**ABHD12, Abhydrolase domain containing 12 in Canis lupus [E2RJG6]**

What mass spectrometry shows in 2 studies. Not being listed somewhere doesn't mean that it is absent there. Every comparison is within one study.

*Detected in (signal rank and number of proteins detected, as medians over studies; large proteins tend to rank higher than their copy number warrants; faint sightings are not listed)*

• endothelial colony-forming cells — no. 4700 of 7200 (1 study)

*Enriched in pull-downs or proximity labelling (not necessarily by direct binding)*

• claudin 1 pull-down vs GFP alone [anti-GFP pull-downs from MDCK-C7 cells expressing tagged human claudins or GFP]: 2.1x (n=4)
• claudin 10b pull-down vs GFP alone [anti-GFP pull-downs from MDCK-C7 cells expressing tagged human claudins or GFP]: 2.4x (n=4)